Title: VKORC1 (Vitamin K epoxide reductase complex subunit 1) in Bos taurus

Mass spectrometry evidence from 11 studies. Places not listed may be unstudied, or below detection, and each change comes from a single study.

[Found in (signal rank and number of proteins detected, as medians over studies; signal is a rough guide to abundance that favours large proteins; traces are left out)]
- granulosa cells: #380 of 4100 (1 study)
- liver: #300 of 720 (1 study)
- kidney: #1500 of 5200 (1 study)
- sperm: #1000 of 2000 (2 studies, 760 to 1300)
- 8-12 cell embryo: #1000 of 1600 (1 study)
- myoblasts: #2100 of 4800 (1 study)
- rumen epithelium: #2100 of 3000 (1 study)
- anterior pituitary: #2500 of 3800 (1 study)
- testis: #2900 of 4400 (1 study)

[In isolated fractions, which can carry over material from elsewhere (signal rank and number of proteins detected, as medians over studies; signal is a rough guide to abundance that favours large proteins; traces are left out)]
- heart, mitochondria: #960 of 3500 (1 study)

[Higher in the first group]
- conventional differentiation medium vs undifferentiated myoblasts in myoblast medium [primary bovine myoblast lines derived from skeletal muscle and expanded in culture]: 1.9-fold (n=2)